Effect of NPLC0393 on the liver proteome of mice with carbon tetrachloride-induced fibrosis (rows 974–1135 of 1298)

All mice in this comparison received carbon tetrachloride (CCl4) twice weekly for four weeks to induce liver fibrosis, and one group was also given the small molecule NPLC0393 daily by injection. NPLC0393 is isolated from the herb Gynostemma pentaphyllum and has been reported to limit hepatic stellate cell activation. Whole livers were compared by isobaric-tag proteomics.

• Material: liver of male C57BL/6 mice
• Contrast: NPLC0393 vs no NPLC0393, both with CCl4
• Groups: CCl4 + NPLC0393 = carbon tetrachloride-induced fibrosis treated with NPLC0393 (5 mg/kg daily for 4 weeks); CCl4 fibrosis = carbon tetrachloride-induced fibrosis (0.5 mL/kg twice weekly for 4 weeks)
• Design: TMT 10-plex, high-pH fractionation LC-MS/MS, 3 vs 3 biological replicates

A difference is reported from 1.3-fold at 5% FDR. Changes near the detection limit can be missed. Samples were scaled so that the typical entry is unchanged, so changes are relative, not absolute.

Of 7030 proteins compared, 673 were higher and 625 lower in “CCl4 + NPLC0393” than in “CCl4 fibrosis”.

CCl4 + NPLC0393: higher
• Coil Coilin [Q5SU73]; 1.4x, 3/3 agree, q=0.02
• Nfix Nuclear factor 1 X-type [P70257]; 1.4x, 3/3 agree, q=0.008
• Auh Methylglutaconyl-CoA hydratase, mitochondrial [Q9JLZ3]; 1.4x, 3/3 agree, q=0.006
• Glyat Glycine N-acyltransferase [Q91XE0]; 1.4x, 3/3 agree, q=0.009
• Letmd1 LETM1 domain-containing protein 1 [Q924L1]; 1.4x, 3/3 agree, q=0.006
• Blvrb Flavin reductase (NADPH) [Q923D2]; 1.4x, 3/3 agree, q=0.006
• Gamt Guanidinoacetate N-methyltransferase [O35969]; 1.4x, 3/3 agree, q=0.009
• Hal Histidine ammonia-lyase [P35492]; 1.4x, 3/3 agree, q=0.02
• Agxt2 Alanine--glyoxylate aminotransferase 2, mitochondrial [Q3UEG6]; 1.4x, 3/3 agree, q=0.006
• Hsd17b10 3-hydroxyacyl-CoA dehydrogenase type-2 [O08756]; 1.4x, 3/3 agree, q=0.007
• Pex11g Peroxisomal membrane protein 11C [Q6P6M5]; 1.4x, 3/3 agree, q=0.01
• Hdhd2 Haloacid dehalogenase-like hydrolase domain-containing protein 2 [Q3UGR5]; 1.4x, 3/3 agree, q=0.006
• Amdhd1 Probable imidazolonepropionase [Q9DBA8]; 1.4x, 3/3 agree, q=0.01
• Echdc3 Enoyl-CoA hydratase domain-containing protein 3, mitochondrial [Q9D7J9]; 1.4x, 3/3 agree, q=0.006
• Aldh5a1 Succinate-semialdehyde dehydrogenase, mitochondrial [Q8BWF0]; 1.4x, 3/3 agree, q=0.007
• Phb2 Prohibitin-2 [O35129]; 1.4x, 3/3 agree, q=0.01
• Hacl1 2-hydroxyacyl-CoA lyase 1 [Q9QXE0]; 1.4x, 3/3 agree, q=0.01
• Erbb3 Receptor tyrosine-protein kinase erbB-3 [Q61526]; 1.4x, 3/3 agree, q=0.02
• Gaa Lysosomal alpha-glucosidase [P70699]; 1.4x, 3/3 agree, q=0.006
• Gatd3 Glutamine amidotransferase-like class 1 domain-containing protein 3, mitochondrial [Q9D172]; 1.4x, 3/3 agree, q=0.007
• Mlx Max-like protein X [O08609]; 1.4x, 3/3 agree, q=0.01
• Timd4 T-cell immunoglobulin and mucin domain-containing protein 4 [Q6U7R4]; 1.4x, 3/3 agree, q=0.01
• Asb13 Ankyrin repeat and SOCS box protein 13 [Q8VBX0]; 1.4x, 3/3 agree, q=0.01
• Ddt D-dopachrome decarboxylase [O35215]; 1.4x, 3/3 agree, q=0.01
• Dtd1 D-aminoacyl-tRNA deacylase 1 [Q9DD18]; 1.4x, 3/3 agree, q=0.007
• Gpcpd1 Glycerophosphocholine phosphodiesterase GPCPD1 [Q8C0L9]; 1.4x, 3/3 agree, q=0.007
• Suox Sulfite oxidase, mitochondrial [Q8R086]; 1.4x, 3/3 agree, q=0.007
• Sat2 Thialysine N-epsilon-acetyltransferase [Q6P8J2]; 1.4x, 3/3 agree, q=0.008
• Rab22a Ras-related protein Rab-22A [P35285]; 1.4x, 3/3 agree, q=0.01
• Rpn2 Dolichyl-diphosphooligosaccharide--protein glycosyltransferase subunit 2 [Q9DBG6]; 1.4x, 3/3 agree, q=0.01
• Iars2 Isoleucine--tRNA ligase, mitochondrial [Q8BIJ6]; 1.4x, 3/3 agree, q=0.009
• Cftr Cystic fibrosis transmembrane conductance regulator [P26361]; 1.4x, 3/3 agree, q=0.006
• Ndufaf6 NADH dehydrogenase (ubiquinone) complex I, assembly factor 6 [A2AIL4]; 1.4x, 3/3 agree, q=0.008
• Mrps35 Small ribosomal subunit protein mS35 [Q8BJZ4]; 1.4x, 3/3 agree, q=0.008
• Mgat1 Alpha-1,3-mannosyl-glycoprotein 2-beta-N-acetylglucosaminyltransferase [P27808]; 1.4x, 3/3 agree, q=0.02
• Acads Short-chain specific acyl-CoA dehydrogenase, mitochondrial [Q07417]; 1.4x, 3/3 agree, q=0.01
• Fbp1 Fructose-1,6-bisphosphatase 1 [Q9QXD6]; 1.4x, 3/3 agree, q=0.009
• Bak1 Bcl-2 homologous antagonist/killer [O08734]; 1.4x, 3/3 agree, q=0.05
• Selenoo Protein adenylyltransferase SelO, mitochondrial [Q9DBC0]; 1.4x, 3/3 agree, q=0.006
• Akr1a1 Aldo-keto reductase family 1 member A1 [Q9JII6]; 1.4x, 3/3 agree, q=0.006
• Tcp11l2 T-complex protein 11-like protein 2 [Q8K1H7]; 1.4x, 3/3 agree, q=0.02
• Ehbp1 EH domain-binding protein 1 [Q69ZW3]; 1.4x, 3/3 agree, q=0.008
• Cth Cystathionine gamma-lyase [Q8VCN5]; 1.4x, 3/3 agree, q=0.02
• Agpat2 1-acyl-sn-glycerol-3-phosphate acyltransferase beta [Q8K3K7]; 1.4x, 3/3 agree, q=0.01
• Hexa Beta-hexosaminidase subunit alpha [P29416]; 1.4x, 3/3 agree, q=0.008
• Cpn1 Carboxypeptidase N catalytic chain [Q9JJN5]; 1.4x, 3/3 agree, q=0.04
• Letm1 Mitochondrial proton/calcium exchanger protein [Q9Z2I0]; 1.4x, 3/3 agree, q=0.007
• Coq9 Ubiquinone biosynthesis protein COQ9, mitochondrial [Q8K1Z0]; 1.4x, 3/3 agree, q=0.02
• Vps35l VPS35 endosomal protein-sorting factor-like [Q8BWQ6]; 1.4x, 3/3 agree, q=0.02
• Mme Neprilysin [Q61391]; 1.4x, 3/3 agree, q=0.02
• Parl Presenilin-associated rhomboid-like protein, mitochondrial [Q5XJY4]; 1.4x, 3/3 agree, q=0.02
• Syne3 Nesprin-3 [Q4FZC9]; 1.4x, 3/3 agree, q=0.02
• Mtarc1 Mitochondrial amidoxime-reducing component 1 [Q9CW42]; 1.4x, 3/3 agree, q=0.009
• Bckdhb 2-oxoisovalerate dehydrogenase subunit beta, mitochondrial [Q6P3A8]; 1.3x, 3/3 agree, q=0.009
• Tst Thiosulfate sulfurtransferase [P52196]; 1.3x, 3/3 agree, q=0.008
• Timm8a1 Mitochondrial import inner membrane translocase subunit Tim8 A [Q9WVA2]; 1.3x, 3/3 agree, q=0.02
• Mtfr1 Mitochondrial fission regulator 1 [Q99MB2]; 1.3x, 3/3 agree, q=0.02
• Uqcrh Cytochrome b-c1 complex subunit 6, mitochondrial [P99028]; 1.3x, 3/3 agree, q=0.02
• Phkb Phosphorylase b kinase regulatory subunit beta [Q7TSH2]; 1.3x, 3/3 agree, q=0.006
• Isoc1 Isochorismatase domain-containing protein 1 [Q91V64]; 1.3x, 3/3 agree, q=0.007
• Atpaf1 ATP synthase mitochondrial F1 complex assembly factor 1 [Q811I0]; 1.3x, 3/3 agree, q=0.007
• Abhd15 Protein ABHD15 [Q5F2F2]; 1.3x, 3/3 agree, q=0.008
• Gstt1 Glutathione S-transferase theta-1 [Q64471]; 1.3x, 3/3 agree, q=0.007
• Kynu Kynureninase [Q9CXF0]; 1.3x, 3/3 agree, q=0.01
• Sco2 Protein SCO2 homolog, mitochondrial [Q8VCL2]; 1.3x, 3/3 agree, q=0.009
• Dhrs7 Dehydrogenase/reductase SDR family member 7 [Q9CXR1]; 1.3x, 3/3 agree, q=0.01
• Btf3l4 Transcription factor BTF3 homolog 4 [Q9CQH7]; 1.3x, 3/3 agree, q=0.01
• Cd82 CD82 antigen [P40237]; 1.3x, 3/3 agree, q=0.006
• Man1a1 Mannosyl-oligosaccharide 1,2-alpha-mannosidase IA [P45700]; 1.3x, 3/3 agree, q=0.02
• Arpc3 Actin-related protein 2/3 complex subunit 3 [Q9JM76]; 1.3x, 3/3 agree, q=0.02
• Mb21d2 Nucleotidyltransferase MB21D2 [Q8C525]; 1.3x, 3/3 agree, q=0.01
• Inpp5f Phosphatidylinositide phosphatase SAC2 [Q8CDA1]; 1.3x, 3/3 agree, q=0.01
• Hibadh 3-hydroxyisobutyrate dehydrogenase, mitochondrial [Q99L13]; 1.3x, 3/3 agree, q=0.01
• Nit1 Deaminated glutathione amidase [Q8VDK1]; 1.3x, 3/3 agree, q=0.006
• Sdhaf2 Succinate dehydrogenase assembly factor 2, mitochondrial [Q8C6I2]; 1.3x, 3/3 agree, q=0.006
• Rmdn2 Regulator of microtubule dynamics protein 2 [Q8BSE0]; 1.3x, 3/3 agree, q=0.006
• Slc25a44 Solute carrier family 25 member 44 [Q8BGF9]; 1.3x, 3/3 agree, q=0.02
• Nt5e 5'-nucleotidase [Q61503]; 1.3x, 3/3 agree, q=0.006
• Zkscan1 Zinc finger protein with KRAB and SCAN domains 1 [Q8BGS3]; 1.3x, 3/3 agree, q=0.02
• Atl3 Atlastin-3 [Q91YH5]; 1.3x, 3/3 agree, q=0.02
• Adipoq Adiponectin [Q60994]; 1.3x, 3/3 agree, q=0.03

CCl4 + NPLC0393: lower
• Yipf3 Protein YIPF3 [Q3UDR8]; 1.4x, 3/3 agree, q=0.008
• Col14a1 Collagen alpha-1(XIV) chain [Q80X19]; 1.4x, 3/3 agree, q=0.03
• Plekha2 Pleckstrin homology domain-containing family A member 2 [Q9ERS5]; 1.4x, 3/3 agree, q=0.008
• Ppp1r18 Phostensin [Q8BQ30]; 1.4x, 3/3 agree, q=0.008
• Setdb1 Histone-lysine N-methyltransferase SETDB1 [O88974]; 1.4x, 3/3 agree, q=0.03
• Papss1 Bifunctional 3'-phosphoadenosine 5'-phosphosulfate synthase 1 [Q60967]; 1.4x, 3/3 agree, q=0.009
• B4galt5 Beta-1,4-galactosyltransferase 5 [Q9JMK0]; 1.4x, 3/3 agree, q=0.01
• Ifih1 Interferon-induced helicase C domain-containing protein 1 [Q8R5F7]; 1.4x, 3/3 agree, q=0.03
• Map3k3 Mitogen-activated protein kinase kinase kinase 3 [Q61084]; 1.4x, 3/3 agree, q=0.02
• Marveld1 MARVEL domain-containing protein 1 [Q7TQJ1]; 1.4x, 3/3 agree, q=0.009
• Psen2 Presenilin-2 [Q61144]; 1.4x, 3/3 agree, q=0.006
• Naip2/Naip1 Baculoviral IAP repeat-containing protein 1b [Q9QUK4]; 1.4x, 3/3 agree, q=0.02
• B3galt6 Beta-1,3-galactosyltransferase 6 [Q91Z92]; 1.4x, 3/3 agree, q=0.008
• Cygb Cytoglobin [Q9CX80]; 1.4x, 3/3 agree, q=0.04
• Riox2 Ribosomal oxygenase 2 [Q8CD15]; 1.4x, 3/3 agree, q=0.01
• Ccdc88b Coiled-coil domain-containing protein 88B [Q4QRL3]; 1.4x, 3/3 agree, q=0.04
• Cdc23 Cell division cycle protein 23 homolog [Q8BGZ4]; 1.4x, 3/3 agree, q=0.006
• Scamp3 Secretory carrier-associated membrane protein 3 [O35609]; 1.4x, 3/3 agree, q=0.009
• Ostm1 Osteopetrosis-associated transmembrane protein 1 [Q8BGT0]; 1.4x, 3/3 agree, q=0.008
• Npm3 Nucleoplasmin-3 [Q9CPP0]; 1.4x, 3/3 agree, q=0.01
• Efhd2 EF-hand domain-containing protein D2 [Q9D8Y0]; 1.4x, 3/3 agree, q=0.01
• Hspbp1 Hsp70-binding protein 1 [Q99P31]; 1.4x, 3/3 agree, q=0.01
• C3 Complement C3 [P01027]; 1.4x, 3/3 agree, q=0.007
• Xrcc4 DNA repair protein XRCC4 [Q924T3]; 1.4x, 3/3 agree, q=0.02
• Iap IgE-binding protein [P03975]; 1.4x, 3/3 agree, q=0.02
• Rrm1 Ribonucleoside-diphosphate reductase large subunit [P07742]; 1.4x, 3/3 agree, q=0.008
• Dbn1 Drebrin [Q9QXS6]; 1.4x, 3/3 agree, q=0.01
• Cybb NADPH oxidase 2 [Q61093]; 1.3x, 3/3 agree, q=0.01
• Lamb1 Laminin subunit beta-1 [P02469]; 1.3x, 3/3 agree, q=0.01
• Prkca Protein kinase C alpha type [P20444]; 1.3x, 3/3 agree, q=0.02
• Hpx Hemopexin [Q91X72]; 1.3x, 3/3 agree, q=0.02
• Prkdc DNA-dependent protein kinase catalytic subunit [P97313]; 1.3x, 3/3 agree, q=0.02
• Gfpt2 Glutamine--fructose-6-phosphate aminotransferase [isomerizing] 2 [Q9Z2Z9]; 1.3x, 3/3 agree, q=0.04
• Zyx Zyxin [Q62523]; 1.3x, 3/3 agree, q=0.006
• Msh6 DNA mismatch repair protein Msh6 [P54276]; 1.3x, 3/3 agree, q=0.01
• Rfc3 Replication factor C subunit 3 [Q8R323]; 1.3x, 3/3 agree, q=0.01
• Rpa2 Replication protein A 32 kDa subunit [Q62193]; 1.3x, 3/3 agree, q=0.006
• Ubap2 Ubiquitin-associated protein 2 [Q91VX2]; 1.3x, 3/3 agree, q=0.01
• Rhbdf1 Inactive rhomboid protein 1 [Q6PIX5]; 1.3x, 3/3 agree, q=0.01
• Cttnbp2nl CTTNBP2 N-terminal-like protein [Q99LJ0]; 1.3x, 3/3 agree, q=0.03
• Cpb2 Carboxypeptidase B2 [Q9JHH6]; 1.3x, 3/3 agree, q=0.03
• Serf2 Small EDRK-rich factor 2 [P84102]; 1.3x, 3/3 agree, q=0.008
• Reep4 Receptor expression-enhancing protein 4 [Q8K072]; 1.3x, 3/3 agree, q=0.007
• Cyp2j6 Cytochrome P450 2J6 [O54750]; 1.3x, 3/3 agree, q=0.03
• Llph Protein LLP homolog [Q9D945]; 1.3x, 3/3 agree, q=0.009
• Tmem176b Transmembrane protein 176B [Q9R1Q6]; 1.3x, 3/3 agree, q=0.04
• Clic1 Chloride intracellular channel protein 1 [Q9Z1Q5]; 1.3x, 3/3 agree, q=0.008
• Itgax Integrin alpha-X [Q9QXH4]; 1.3x, 3/3 agree, q=0.03
• Slc16a12 Monocarboxylate transporter 12 [Q8BGC3]; 1.3x, 3/3 agree, q=0.01
• Mmp9 Matrix metalloproteinase-9 [P41245]; 1.3x, 3/3 agree, q=0.02
• Ncdn Neurochondrin [Q9Z0E0]; 1.3x, 3/3 agree, q=0.05
• Rb1 Retinoblastoma-associated protein [P13405]; 1.3x, 3/3 agree, q=0.02
• Tubb1 Tubulin beta-1 chain [A2AQ07]; 1.3x, 3/3 agree, q=0.03
• Pbdc1 Protein PBDC1 [Q9D0B6]; 1.3x, 3/3 agree, q=0.009
• Dnajc3 DnaJ homolog subfamily C member 3 [Q91YW3]; 1.3x, 3/3 agree, q=0.02
• Fkbp5 Peptidyl-prolyl cis-trans isomerase FKBP5 [Q64378]; 1.3x, 3/3 agree, q=0.01
• Slc35e1 Solute carrier family 35 member E1 [Q8CD26]; 1.3x, 3/3 agree, q=0.009
• Itga6 Integrin alpha-6 [Q61739]; 1.3x, 3/3 agree, q=0.01
• Rtn1 Reticulon-1 [Q8K0T0]; 1.3x, 3/3 agree, q=0.01
• Specc1l Cytospin-A [Q2KN98]; 1.3x, 3/3 agree, q=0.01
• Setd7 Histone-lysine N-methyltransferase SETD7 [Q8VHL1]; 1.3x, 3/3 agree, q=0.03
• Slc31a1 High affinity copper uptake protein 1 [Q8K211]; 1.3x, 3/3 agree, q=0.04
• Nid1 Nidogen-1 [P10493]; 1.3x, 3/3 agree, q=0.01
• Tpt1 Translationally-controlled tumor protein [P63028]; 1.3x, 3/3 agree, q=0.01
• Sec22a Vesicle-trafficking protein SEC22a [Q8BH47]; 1.3x, 3/3 agree, q=0.02
• Minpp1 Multiple inositol polyphosphate phosphatase 1 [Q9Z2L6]; 1.3x, 3/3 agree, q=0.03
• Rab23 Ras-related protein Rab-23 [P35288]; 1.3x, 3/3 agree, q=0.01
• Siglec1 Sialoadhesin [Q62230]; 1.3x, 3/3 agree, q=0.008
• Vav1 Proto-oncogene vav [P27870]; 1.3x, 3/3 agree, q=0.02
• Plin2 Perilipin-2 [P43883]; 1.3x, 3/3 agree, q=0.02
• Rab33b Ras-related protein Rab-33B [O35963]; 1.3x, 3/3 agree, q=0.02
• Med28 Mediator of RNA polymerase II transcription subunit 28 [Q920D3]; 1.3x, 3/3 agree, q=0.007
• Hnrnpab Heterogeneous nuclear ribonucleoprotein A/B [Q99020]; 1.3x, 3/3 agree, q=0.007
• Mid1 E3 ubiquitin-protein ligase Midline-1 [O70583]; 1.3x, 3/3 agree, q=0.02
• Kiaa2013 Uncharacterized protein KIAA2013 [Q91X21]; 1.3x, 3/3 agree, q=0.009
• Ctps2 CTP synthase 2 [P70303]; 1.3x, 3/3 agree, q=0.006
• Znf330 Zinc finger protein 330 [Q922H9]; 1.3x, 3/3 agree, q=0.01
• Tcea1 Transcription elongation factor A protein 1 [P10711]; 1.3x, 3/3 agree, q=0.006
• Cdc34 Ubiquitin-conjugating enzyme E2 R1 [Q8CFI2]; 1.3x, 3/3 agree, q=0.04
• Txnip Thioredoxin-interacting protein [Q8BG60]; 1.3x, 3/3 agree, q=0.009
• Rgs10 Regulator of G-protein signaling 10 [Q9CQE5]; 1.3x, 3/3 agree, q=0.03